## Anionic metabolites in mouse 3T3-L1 preadipocytes before differentiation

Mouse 3T3-L1 preadipocytes were transfected with a non-targeting control siRNA and sampled before adipogenic induction. Water-soluble metabolites were measured by capillary electrophoresis mass spectrometry in negative ion mode, which captures organic acids, sugar phosphates, nucleotides and cofactors.

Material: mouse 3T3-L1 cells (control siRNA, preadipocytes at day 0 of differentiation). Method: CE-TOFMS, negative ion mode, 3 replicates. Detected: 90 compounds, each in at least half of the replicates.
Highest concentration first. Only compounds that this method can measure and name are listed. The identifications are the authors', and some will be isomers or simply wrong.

| Rank | Metabolite | Detected in |
| --- | --- | --- |
| 1 | Lactic acid | 3/3 |
| 2 | ATP | 3/3 |
| 3 | Phosphoethanolamine | 3/3 |
| 4 | UTP | 3/3 |
| 5 | Malic acid | 3/3 |
| 6 | 5-Oxoproline | 3/3 |
| 7 | UDP-N-acetylglucosamine | 3/3 |
| 8 | Citric acid | 3/3 |
| 9 | 2-Oxoglutaric acid | 3/3 |
| 10 | UDP-glucuronic acid | 3/3 |
| 11 | GTP | 3/3 |
| 12 | UDP-glucose | 3/3 |
| 13 | NAD+ | 3/3 |
| 14 | Fructose 1,6-bisphosphate | 3/3 |
| 15 | CTP | 3/3 |
| 16 | Pyruvic acid | 3/3 |
| 17 | Glyceric acid | 3/3 |
| 18 | ADP | 3/3 |
| 19 | Glycolic acid | 3/3 |
| 20 | Dihydroxyacetone phosphate | 3/3 |
| 21 | Fumaric acid | 3/3 |
| 22 | 4-Methyl-2-oxopentanoic acid | 3/3 |
| 23 | Succinic acid | 3/3 |
| 24 | Threonic acid | 3/3 |
| 25 | Glycerol 3-phosphate | 3/3 |
| 26 | O-Phosphoserine | 3/3 |
| 27 | N-Acetylneuraminic acid | 3/3 |
| 28 | CMP-N-acetylneuraminic acid | 3/3 |
| 29 | Pantothenic acid | 3/3 |
| 30 | Gluconic acid | 3/3 |
| 31 | 2-Hydroxyglutaric acid | 3/3 |
| 32 | 3-Phosphoglyceric acid | 3/3 |
| 33 | Malonic acid | 3/3 |
| 34 | IMP | 3/3 |
| 35 | cis-Aconitic acid | 3/3 |
| 36 | Glucose 6-phosphate | 3/3 |
| 37 | Lauric acid | 3/3 |
| 38 | NADPH | 3/3 |
| 39 | AMP | 3/3 |
| 40 | GDP | 3/3 |
| 41 | Glyceraldehyde 3-phosphate | 3/3 |
| 42 | 3-Phenylpropionic acid | 3/3 |
| 43 | 2-Oxoisovaleric acid | 3/3 |
| 44 | Isocitric acid | 3/3 |
| 45 | UDP | 3/3 |
| 46 | NADH | 3/3 |
| 47 | Phosphoenolpyruvic acid | 3/3 |
| 48 | Levulinic acid | 3/3 |
| 49 | Glutaric acid | 3/3 |
| 50 | CDP-choline | 3/3 |
| 51 | 3-Hydroxybutyric acid | 2/3 |
| 52 | Adipic acid | 3/3 |
| 53 | Fructose 6-phosphate | 3/3 |
| 54 | Nonanoic acid | 3/3 |
| 55 | Sedoheptulose 7-phosphate | 3/3 |
| 56 | Glucuronic acid | 3/3 |
| 57 | 4-Acetylbutyric acid | 3/3 |
| 58 | NADP+ | 3/3 |
| 59 | Azelaic acid | 3/3 |
| 60 | Isethionic acid | 3/3 |
| 61 | Ribulose 5-phosphate | 2/3 |
| 62 | 6-Phosphogluconic acid | 3/3 |
| 63 | N-Acetylaspartic acid | 3/3 |
| 64 | GDP-mannose | 3/3 |
| 65 | FAD | 2/3 |
| 66 | CDP | 3/3 |
| 67 | UMP | 3/3 |
| 68 | Carbamoylaspartic acid | 2/3 |
| 69 | 3-Hydroxy-3-methylglutaric acid | 3/3 |
| 70 | Citramalic acid | 3/3 |
| 71 | GMP | 3/3 |
| 72 | Ribose 5-phosphate | 2/3 |
| 73 | 2-Phosphoglyceric acid | 3/3 |
| 74 | Octanoic acid | 3/3 |
| 75 | CMP | 3/3 |
| 76 | Acetyl-CoA | 3/3 |
| 77 | N-Acetylglucosamine 6-phosphate | 3/3 |
| 78 | Decanoic acid | 3/3 |
| 79 | dTTP | 3/3 |
| 80 | N-Acetylglucosamine 1-phosphate | 3/3 |
| 81 | N-Acetylglutamic acid | 3/3 |
| 82 | dCTP | 3/3 |
| 83 | N-Acetyl-beta-alanine | 3/3 |
| 84 | N-Acetylphenylalanine | 3/3 |
| 85 | CoA | 3/3 |
| 86 | Sebacic acid | 3/3 |
| 87 | XMP | 2/3 |
| 88 | N-Acetylleucine | 3/3 |
| 89 | N-Acetylmethionine | 2/3 |
| 90 | Dodecanedioic acid | 2/3 |

Lactate, ATP and phosphoethanolamine lead the list, which fits cells with high glycolytic flux and active phospholipid synthesis. Nucleotide sugars such as UDP-N-acetylglucosamine, UDP-glucuronic acid and UDP-glucose are also prominent as precursors for glycosylation.